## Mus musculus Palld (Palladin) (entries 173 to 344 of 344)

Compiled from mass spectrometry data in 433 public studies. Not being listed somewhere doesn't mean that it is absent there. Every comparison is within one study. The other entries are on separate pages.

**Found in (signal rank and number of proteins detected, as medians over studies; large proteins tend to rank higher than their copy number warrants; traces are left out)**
* testis [rank 4900 of 8500 (4 studies, 3600 to 6300)]
* spinal cord stem cell cultures [rank 4800 of 7700 (1 study)]
* pancreas [rank 4900 of 7400 (2 studies, 4400 to 5300)]

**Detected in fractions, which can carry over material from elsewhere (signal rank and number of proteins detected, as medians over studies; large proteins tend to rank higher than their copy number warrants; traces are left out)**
* embryonic fibroblasts, membranes [rank 160 of 3700 (1 study)]
* astrocytes, culture medium [rank 230 of 3400 (1 study)]
* embryonic fibroblasts, cytoplasm [rank 190 of 2000 (1 study)]
* liver, extracellular matrix [rank 320 of 2800 (1 study)]
* heart, membranes [rank 450 of 4900 (1 study)]
* heart left ventricle, soluble fraction [rank 450 of 3800 (1 study)]
* skeletal muscle, insoluble fraction [rank 370 of 1800 (1 study)]
* primary myoblasts, cytoplasm [rank 690 of 3800 (1 study)]
* C2C12 cells, cytoplasm [rank 960 of 6900 (1 study)]
* heart, decellularized extracellular matrix [rank 600 of 2600 (1 study)]
* small intestinal epithelial cells, cytosol [rank 820 of 4900 (1 study)]
* iKras PDAC cells, RNA-bound proteins (OOPS interface) [rank 550 of 2200 (1 study)]
* lung, nuclear extract [rank 1000 of 7400 (1 study)]
* epiblast stem cells, chromatin [rank 850 of 4000 (1 study)]
* bone marrow-derived dendritic cells, phagosomes [rank 680 of 2300 (1 study)]
* iKras PDAC cells, OOPS organic phase [rank 740 of 2600 (1 study)]
* hepatic stellate cells, cytosol [rank 840 of 3100 (1 study)]
* liver, post-nuclear supernatant [rank 930 of 3800 (1 study)]
* brain microvessels, microvascular fragments [rank 1500 of 9100 (1 study)]
* kidney, nuclear extract [rank 1300 of 7200 (1 study)]
* liver, nuclear extract [rank 1700 of 6500 (1 study)]
* brain endothelial cells, extracellular vesicles [rank 1500 of 4900 (1 study)]
* small intestinal epithelial cells, membranes [rank 1800 of 6400 (1 study)]

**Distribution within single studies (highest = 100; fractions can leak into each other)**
* podocytes 100, mesangial cells 4
* kidney 100, liver 75, brain 30
* intestinal smooth muscle 100, intestinal crypt (Paneth cell-enriched) 7, intestinal villus 3
* cultured microglia 100, microglia 11
* liver 100, kidney 86, brain 40
* large intestine 100, stomach 93, small intestine 65, heart 35, down to brain 4
* paw skin 100, sciatic nerve 87, dorsal root ganglion 29, dorsal spinal cord 13
* fractions of neural stem cells: whole 100, cytosol 87, nucleus 35
* cerebellum 100, tectum 54, hippocampus 49, frontal cortex 47, down to septum 40
* fractions of 4T1 cells: blebbisomes 100, large extracellular vesicles 71, motile vesicles 57, small extracellular vesicles 40, down to 2800 g pellet 29

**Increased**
* GATA-2 -77 enhancer mutant vs wild type, in FACS-sorted blood progenitor cells from mice: 1.8-fold (n=3)
* high-fat diet vs normal chow diet, in interscapular brown adipose tissue of mice: 1.8-fold (n=4)
* Zbed6 knockout vs wild type, in C2C12 mouse myoblast cells: 2-fold
* Igf2 GGCT motif deletion vs wild type, in C2C12 mouse myoblast cell lysates: 1.6-fold
* 8 weeks high-fat diet vs 8 weeks regular chow, in epididymal visceral white adipose tissue of mice: 1.8-fold (n=5)
* Ctu1 knockout vs control, both DMSO, in mouse EPP2 pancreatic cancer cells with doxycycline-induced Cas9: 1.9-fold (n=5)
* Elp3 knockout vs control, both DMSO, in mouse EPP2 pancreatic cancer cells with doxycycline-induced Cas9: 1.6-fold (n=5)
* Ctu1 knockout vs control, both with 50 nM rapamycin, in mouse EPP2 pancreatic cancer cells with doxycycline-induced Cas9: 2-fold (n=5)
* Elp3 knockout vs control, both with 50 nM rapamycin, in mouse EPP2 pancreatic cancer cells with doxycycline-induced Cas9: 1.5-fold (n=5)
* 96 h vs 0 h, in mouse embryonic stem cell-derived gastruloids: quantified only in 96 h (n=3)
* 120 h vs 0 h, in mouse embryonic stem cell-derived gastruloids: quantified only in 120 h (n=3)
* high-fat diet-induced obesity vs chow-fed control, in inguinal white adipose tissue of adult male C57BL/6J mice: 2-fold (n=5)
* unilateral ureteral obstruction vs sham operation, in kidney of adult mice: 7.8-fold (n=5)
* Slc33a1 knockout with empty vector vs Slc33a1 cDNA add-back, in Slc33a1 knockout KPK mouse lung cancer cells: 1.4-fold (n=3)
* postnatal day 30 vs postnatal day 1, wild type, in whole lenses of postnatal day 30 C57BL/6J mice vs whole lenses of postnatal day 1 C57BL/6J mice: 1.6-fold (n=3)
* IL-4 vs untreated, in cultured primary mouse mast cells: quantified only in IL-4 (n=4)
* IgE and IL-4 vs untreated, in cultured primary mouse mast cells: quantified only in IgE + IL-4 (n=4)
* IL-4 and IL-33 vs untreated, in cultured primary mouse mast cells: quantified only in IL-4 + IL-33 (n=4)
* IgE, IL-4 and IL-33 vs untreated, in cultured primary mouse mast cells: quantified only in IgE + IL-4 + IL-33 (n=4)
* Ndufs4 knockout vs non-targeting control, in allograft tumors of mouse melanoma cells grown in C57BL/6 mice: 1.5-fold (n=4)
* tirapazamine-resistant subline (kept in 5 µM tirapazamine) vs parental line, in mouse MH22a hepatoma cells: 1.4-fold (n=3)
* cycloheximide vs control, in mouse NIH/3T3 fibroblasts: 6.6-fold (n=4)
* stiff vs soft collagen matrix, both in anoxia, in NIH 3T3 mouse fibroblasts embedded in 3D collagen type I matrices: 1.6-fold (n=3)
* cerulein-induced acute pancreatitis vs sham, in pancreas of mice: 1.8-fold (n=6)
* 24 h 2D culture of primary hepatocytes vs whole liver, in primary hepatocytes isolated from liver of adult male C57BL/6NTac mice and 2D-cultured vs liver of adult male C57BL/6NTac mice: 4.8-fold (n=8)
* ERK inhibitor (24 h) vs DMSO, in primary myoblasts isolated from mouse gastrocnemius muscle and expanded in culture: 4.8-fold (n=3)
* dietary restriction vs ad libitum feeding, in small intestinal crypts of young mice: 1.7-fold (n=4)
* 4 weeks vs 1 week of age, in spleen of C57BL/6J mice: 2.1-fold (n=10)
* high-fat diet vs control diet, in subcutaneous white adipose tissue of adult male C57BL/6 mice: 2.3-fold (n=6)
* NHWD870 (4 mg/kg, 3 weeks) vs untreated, in testis of six-week-old male C57 mice: 1.4-fold (n=3)
* high-fat diet vs control diet, in visceral white adipose tissue of adult male C57BL/6 mice: 2-fold (n=6)
* high-fat diet in low responders vs control diet, in visceral white adipose tissue of adult male C57BL/6 mice: 2.1-fold (n=6)

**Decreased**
* trametinib plus nintedanib (3 days) vs untreated, in secreted proteins in concentrated culture supernatant of mouse 9091 pancreatic cancer cells: 1.9-fold (n=3)
* high-fat diet vs regular chow diet, 6 months, in aorta of Ldlr-deficient mice: 1.7-fold (n=4)
* DSS colitis day 10 vs healthy, in decellularized extracellular matrix of colon from mice: 2-fold (n=5)
* wild-type C. rodentium-attached cells (6 dpi) vs uninfected, in EpCAM+ colonic epithelial cells sorted from distal colon of C57BL/6 mice: 1.5-fold (n=3)
* CRM12 C. rodentium-attached cells (6 dpi) vs uninfected, in EpCAM+ colonic epithelial cells sorted from distal colon of C57BL/6 mice: 1.7-fold (n=3)
* EGF + bFGF vs bFGF alone (10-day culture), in astrocytes cultured from postnatal cerebral cortex of C57BL/6J mice: 2.2-fold (n=4)
* ZNG1 mutant vs wild type, both with Beng50, in cultured mouse cells with mutant ZNG1 vs cultured mouse cells with wild-type ZNG1: 1.9-fold (n=4)
* CYLD-deficient vs wild-type, day 4 of reprogramming, in mouse embryonic fibroblasts and early iPSC colonies during reprogramming with Yamanaka factors: 2.2-fold (n=3)
* day 3 vs day 0 of reprogramming, wild-type, in mouse embryonic fibroblasts and early iPSC colonies during reprogramming with Yamanaka factors: 6.6-fold (n=3)
* day 3 vs day 0 of reprogramming, CYLD-deficient, in mouse embryonic fibroblasts and early iPSC colonies during reprogramming with Yamanaka factors: 2.2-fold (n=3)
* Lonp1 siRNA knockdown (48 h) vs non-targeting siRNA, in immortalized mouse embryonic fibroblasts: 2-fold (n=3)
* Clpp knockout plus Lonp1 knockdown vs control, in immortalized mouse embryonic fibroblasts: 2.1-fold (n=3)
* Lonp1 siRNA knockdown vs non-targeting siRNA, both in Clpp knockout cells, in immortalized mouse embryonic fibroblasts: 2-fold (n=3)
* epiblast-like stem cells (72 h) vs 2iL ground state, in mouse E14Tg2a embryonic stem cells: 3.1-fold (n=3)
* 2iL to serum/LIF for 1 day vs 2iL, in mouse E14Tg2a embryonic stem cells: 4.4-fold (n=3)
* 2iL to serum/LIF for 3 days vs 2iL, in mouse E14Tg2a embryonic stem cells: 7.4-fold (n=3)
* 2iL to serum/LIF for 7 days vs 2iL, in mouse E14Tg2a embryonic stem cells: 2.8-fold (n=3)
* RDEB vs wild type, 10 weeks old, in forepaws of mice: 2.3-fold (n=3)
* COX10 knockout vs wild type, in gastrocnemius muscle of adult male mice: 1.6-fold (n=3)
* 48 h vs 0 h, in mouse embryonic stem cell-derived gastruloids: 2.1-fold (n=3)
* cardiac-specific Cox10 knockout vs wild type, in heart of young mice: 1.6-fold (n=5)
* Kras G12D induction (doxycycline 24 h) vs uninduced, in RNA-crosslinked protein interface fraction (OOPS) of mouse iKras pancreatic ductal adenocarcinoma cells: 2.3-fold (n=6)
* wild-type Citrobacter rodentium infection vs uninfected, in intestinal epithelial cells isolated from the colon of mice: 1.6-fold (n=2)
* differentiated enterocyte-like state (Wnt inhibition with IWP-2) vs crypt-like state (Wnt stimulation with CHIR99021), in mini-gut organoids grown from mouse Lgr5+ intestinal stem cells in Matrigel: 2.4-fold (n=3)
* differentiated (Wnt inhibition, IWP-2) vs crypt-like (Wnt stimulation, CHIR99021), in mini-gut organoids grown in Matrigel from mouse Lgr5+ intestinal stem cells: 2.5-fold (n=3)
* Mycobacterium tuberculosis infection (MOI 5, 24 h) vs uninfected, in J774.2 mouse macrophage cells: 1.9-fold (n=3)
* Foxn1 overexpression vs GFP control, both in normoxia, in cultured mouse keratinocytes co-cultured with dermal fibroblasts: 1.6-fold
* liver-specific Lonp1 knockout vs wild type, in liver of mice: 2.2-fold (n=3)
* 4F mini-oocytes (day 21) vs in vivo fully grown oocytes, in oocyte-like cells (mini-oocytes) induced in culture from mouse embryonic stem cells vs fully grown oocytes collected from ovaries of mice: 3-fold (n=3)
* E15.5 vs E14, in neocortex lysate of CD-1 mice: 2.3-fold (n=3)
* Erk1 R84S vs wild-type Erk1, day 3, in NIH3T3 mouse fibroblast stable clones expressing human Erk1: 1.6-fold (n=3)
* Erk1 R84H vs wild-type Erk1, day 3, in NIH3T3 mouse fibroblast stable clones expressing human Erk1: 1.8-fold (n=3)
* imiquimod with vehicle gel vs vehicle gel only, in back skin of adult mice: 2-fold (n=6)
* early diplotene vs late pachytene spermatocytes, in sorted male germ cells from mouse testis: quantified only in Late pachytene (n=3)

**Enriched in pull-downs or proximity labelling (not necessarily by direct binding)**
* anti-GR pull-down vs IgG pull-down, in wild-type cells, in anti-GR ChIP pull-downs from mouse embryonic fibroblasts: 25-fold (n=3)
* BirA*-PDLIM5 proximity labelling vs BirA* control, in streptavidin pull-downs of biotinylated proteins from mouse im-PSC-C2 pancreatic fibroblasts: 19-fold (n=3)
* BirA*-palladin proximity labelling vs BirA* control, in streptavidin pull-downs of biotinylated proteins from mouse im-PSC-C2 pancreatic fibroblasts: 21000-fold (n=3)
* BirA*-ponsin proximity labelling vs BirA* alone, in streptavidin pull-downs of biotinylated proteins from mouse im-PSC-C2 pancreatic fibroblasts: quantified only in Ponsin bait (n=3)
* BirA*-TRIP6 proximity labelling vs BirA* alone, in streptavidin pull-downs of biotinylated proteins from mouse im-PSC-C2 pancreatic fibroblasts: quantified only in TRIP6 bait (n=3)
* FLAG-Egr1-uORF pull-down vs NIF control pull-down, without cLTP, in anti-FLAG pull-downs from cultured mouse primary neurons: 3.6-fold (n=3)
* FLAG-Egr1-uORF pull-down vs NIF control pull-down, with 1 h cLTP, in anti-FLAG pull-downs from cultured mouse primary neurons: 2.1-fold (n=3)

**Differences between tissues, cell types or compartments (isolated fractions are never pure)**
* MoVes vs small EVs, in extracellular vesicles from mouse 4T1 breast cancer cells: 1.5-fold higher (n=3)
* isolated brain endothelial cells vs full brain tissue, in Mus musculus: 11-fold higher (n=4)
* cerebellum vs frontal cortex, in Mus musculus: 1.9-fold higher (n=8)
* cTECs vs mTECs, in Mus musculus: 1.4-fold higher (n=3)
* crypt region (Paneth cell-enriched) vs smooth muscle, in laser-capture microdissected regions of mouse small intestine: 13-fold lower (n=3)
* kidney vs brain, in Mus musculus: 3.3-fold higher (n=2)
* kidney vs brain, in Mus musculus: 2.1-fold higher (n=2)
* kidney vs liver, ZT7, in Mus musculus nuclear extract: 1.5-fold higher (n=3)
* left atrium vs left ventricle, in heart tissue of mice: 1.8-fold higher (n=3)
* liver vs brain, in Mus musculus: 2.5-fold higher (n=2)
* lung vs liver, ZT7, in Mus musculus nuclear extract: 1.7-fold higher (n=3)
* lung vs liver, ZT10, in Mus musculus nuclear extract: 2-fold higher (n=3)
* nucleus vs whole cell input, in mouse neural stem cells: 2.8-fold lower (n=4)
* nucleus vs cytosol, in mouse neural stem cells: 2.5-fold lower (n=4)
* podocytes vs endothelial cells, in Mus musculus: quantified only in podocyte (n=5)
* epithelial cell-enriched fraction vs whole jejunum tissue, in Mus musculus: 4.2-fold lower (n=9)

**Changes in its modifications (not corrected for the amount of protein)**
* S1004 phosphorylation (Q9ET54): 450 mOsm/l medium vs 350 mOsm/l control, both at 37 °C, in quiescent primary lung fibroblasts from mice, grown to confluence in culture: 1.3-fold lower (n=2)
* S1126 and/or S1129 phosphorylation (Q9ET54): 4OHT induction of cRAF-ErT2 (2 h) vs non-induced, both with DMSO, in Erk1-knockout, Erk2-null mouse embryonic stem cells expressing analogue-sensitive Erk2 Q103A and inducible cRAF-ErT2: 2.6-fold higher (n=3)
* S1126 and/or S1129 phosphorylation (Q9ET54): 1-NM-PP1 vs DMSO pretreatment, both with 4OHT induction, in Erk1-knockout, Erk2-null mouse embryonic stem cells expressing analogue-sensitive Erk2 Q103A and inducible cRAF-ErT2: 2.3-fold lower (n=3)
* S1129 phosphorylation (Q9ET54): TrkC D240A;D242A knock-in vs wild type, in cortex of 4-6 week-old mice: 1.4-fold lower (n=4)
* S1129 phosphorylation (Q9ET54): pilocarpine-induced status epilepticus vs mock treatment, both 4 h after, diazepam given to both, in hippocampus of adult male C57BL/6N mice: 1.4-fold higher (n=4)
* S1129 phosphorylation (Q9ET54): pilocarpine-induced status epilepticus vs mock treatment, both 24 h after, diazepam given to both, in hippocampus of adult male C57BL/6N mice: 1.8-fold higher (n=4)
* S1129 phosphorylation (Q9ET54): day 3 vs day 1 after plating, Erk1 R84H, in mouse NIH3T3 cell clones stably expressing human Erk1: 4.7-fold lower (n=3)
* S1129 phosphorylation (Q9ET54): Fgfr2 lacking exon 18 overexpression vs GFP, in mouse NMuMG mammary epithelial cells stably expressing the indicated construct: 2.6-fold higher (n=4)
* S1141 phosphorylation (Q9ET54): 450 mOsm/l medium vs 350 mOsm/l control, both at 37 °C, in quiescent primary lung fibroblasts from mice, grown to confluence in culture: 1.6-fold lower (n=2)
* S1141 and/or S1143 and/or S1146 phosphorylation (Q9ET54): dexamethasone vs untreated, both insulin-stimulated, in mouse 3T3-L1 adipocytes differentiated in culture: 2.5-fold lower (n=4)
* S1141 and/or S1143 and/or S1146 phosphorylation (Q9ET54): dexamethasone vs untreated, both unstimulated, in mouse 3T3-L1 adipocytes differentiated in culture: 2.1-fold lower (n=4)
* S1146 phosphorylation (Q9ET54): BCNU and auranofin (2 h) vs untreated, both without insulin, in 3T3-L1 adipocytes differentiated in culture from fibroblasts: 2.1-fold lower (n=4)
* S1146 phosphorylation (Q9ET54): insulin stimulation vs no insulin, both untreated, in 3T3-L1 adipocytes differentiated in culture from fibroblasts: 2.3-fold lower (n=4)
* S1146 phosphorylation (Q9ET54): 450 mOsm/l medium vs 350 mOsm/l control, both at 37 °C, in quiescent primary lung fibroblasts from mice, grown to confluence in culture: 1.4-fold lower (n=2)
* S116 phosphorylation (Q9ET54): ErbB2 knock-in with ERRα knockout vs wild type, in hearts of 15-week-old male FVB mice: quantified only in KI:KO (n=5)
* S1377 phosphorylation (Q9ET54): 32 °C vs 37 °C, both in 350 mOsm/l medium, in quiescent primary lung fibroblasts from mice, grown to confluence in culture: 1.8-fold lower (n=2)
* S1394 phosphorylation (Q9ET54): dexamethasone vs untreated, both insulin-stimulated, in mouse 3T3-L1 adipocytes differentiated in culture: 4.6-fold lower (n=4)
* S639 phosphorylation (Q9ET54): HBSS starvation (1 h) vs fed DMEM, in ULK1-re-expressing cells, in ULK1/ULK2 double knockout mouse embryonic fibroblasts: 1.9-fold higher (n=5)
* S648 phosphorylation (Q9ET54): HBSS starvation (1 h) vs fed DMEM, in ULK1-re-expressing cells, in ULK1/ULK2 double knockout mouse embryonic fibroblasts: 2-fold lower (n=5)
* S744 phosphorylation (Q9ET54): 32 °C vs 37 °C, both in 350 mOsm/l medium, in quiescent primary lung fibroblasts from mice, grown to confluence in culture: 2.4-fold lower (n=2)
* S779 phosphorylation (Q9ET54): chronic insulin vs untreated, both insulin-stimulated, in mouse 3T3-L1 adipocytes differentiated in culture: 1.9-fold lower (n=4)
* S779 phosphorylation (Q9ET54): dexamethasone vs untreated, both insulin-stimulated, in mouse 3T3-L1 adipocytes differentiated in culture: 2.4-fold lower (n=4)
* S779 phosphorylation (Q9ET54): 32 °C vs 37 °C, both in 350 mOsm/l medium, in quiescent primary lung fibroblasts from mice, grown to confluence in culture: 1.4-fold lower (n=2)
* S782 phosphorylation (Q9ET54): insulin (100 nM, 10 min) vs no insulin, in MPQ-treated cells, in mouse 3T3-L1 adipocytes differentiated in culture: quantified only in MPQ insulin (n=4)
* S782 phosphorylation (Q9ET54): chronic insulin vs untreated, both insulin-stimulated, in mouse 3T3-L1 adipocytes differentiated in culture: 2.3-fold lower (n=4)
* S782 phosphorylation (Q9ET54): dexamethasone vs untreated, both insulin-stimulated, in mouse 3T3-L1 adipocytes differentiated in culture: 2-fold lower (n=4)
* S782 phosphorylation (Q9ET54): Fgfr2 lacking exon 18 overexpression vs GFP, in mouse NMuMG mammary epithelial cells stably expressing the indicated construct: 2.1-fold higher (n=4)
* S901 phosphorylation (Q9ET54): insulin stimulation vs no insulin, both untreated, in 3T3-L1 adipocytes differentiated in culture from fibroblasts: 3.7-fold higher (n=4)
* S901 phosphorylation (Q9ET54): insulin (100 nM, 10 min) vs no insulin, in control cells, in mouse 3T3-L1 adipocytes differentiated in culture: 3.5-fold higher (n=6)
* S901 phosphorylation (Q9ET54): insulin (100 nM, 10 min) vs no insulin, in dexamethasone-treated cells, in mouse 3T3-L1 adipocytes differentiated in culture: 2.4-fold higher (n=4)
* S901 phosphorylation (Q9ET54): insulin (100 nM, 10 min) vs no insulin, in TNF-treated cells, in mouse 3T3-L1 adipocytes differentiated in culture: 2.2-fold higher (n=4)
* S901 phosphorylation (Q9ET54): insulin (100 nM, 10 min) vs no insulin, in MPQ-treated cells, in mouse 3T3-L1 adipocytes differentiated in culture: 4.6-fold higher (n=4); this study has 5 more such comparisons
* S901 phosphorylation (Q9ET54): HBSS starvation (1 h) vs fed DMEM, in ULK1-re-expressing cells, in ULK1/ULK2 double knockout mouse embryonic fibroblasts: 1.7-fold lower (n=5)
* S901 phosphorylation (Q9ET54): 4OHT induction of cRAF-ErT2 (2 h) vs non-induced, both with DMSO, in Erk1-knockout, Erk2-null mouse embryonic stem cells expressing analogue-sensitive Erk2 Q103A and inducible cRAF-ErT2: 3.5-fold higher (n=3)
* S901 phosphorylation (Q9ET54): 1-NM-PP1 vs DMSO pretreatment, both with 4OHT induction, in Erk1-knockout, Erk2-null mouse embryonic stem cells expressing analogue-sensitive Erk2 Q103A and inducible cRAF-ErT2: 2.1-fold lower (n=3)
* S901 phosphorylation (Q9ET54): pilocarpine-induced status epilepticus vs mock treatment, both 4 h after, diazepam given to both, in hippocampus of adult male C57BL/6N mice: 1.7-fold higher (n=4)
* S901 phosphorylation (Q9ET54): 32 °C vs 37 °C, both in 350 mOsm/l medium, in quiescent primary lung fibroblasts from mice, grown to confluence in culture: 1.6-fold lower (n=2)
* S901 phosphorylation (Q9ET54): day 3 vs day 1 after plating, Erk1 R84H, in mouse NIH3T3 cell clones stably expressing human Erk1: 2.3-fold lower (n=3)
* S901 phosphorylation (Q9ET54): BVD-523 vs no inhibitor, wild-type Erk1, day 3, in mouse NIH3T3 cell clones stably expressing human Erk1: 5.5-fold lower (n=3)
* S901 phosphorylation (Q9ET54): BVD-523 vs no inhibitor, Erk1 R84S, day 3, in mouse NIH3T3 cell clones stably expressing human Erk1: 2.6-fold lower (n=3)
* S901 phosphorylation (Q9ET54): Fgfr2 lacking exon 18 overexpression vs GFP, in mouse NMuMG mammary epithelial cells stably expressing the indicated construct: 3.9-fold higher (n=4)
* S901 phosphorylation (Q9ET54): Fgfr2 lacking exon 18 vs full-length Fgfr2, in mouse NMuMG mammary epithelial cells stably expressing the indicated construct: 2.6-fold higher (n=4)
* T1397 phosphorylation (Q9ET54): insulin (100 nM, 10 min) vs no insulin, in TNF-treated cells, in mouse 3T3-L1 adipocytes differentiated in culture: 3.9-fold higher (n=4)
* T1397 phosphorylation (Q9ET54): insulin (100 nM, 10 min) vs no insulin, in MPQ-treated cells, in mouse 3T3-L1 adipocytes differentiated in culture: 4-fold higher (n=4)
* T642 and/or S648 phosphorylation (Q9ET54): 32 °C vs 37 °C, both in 350 mOsm/l medium, in quiescent primary lung fibroblasts from mice, grown to confluence in culture: 3-fold lower (n=2)
* Y1373 phosphotyrosine (Q9ET54): Fgfr2 lacking exon 18 vs full-length Fgfr2, in mouse NMuMG mammary epithelial cells stably expressing the indicated construct: 1.8-fold lower (n=3)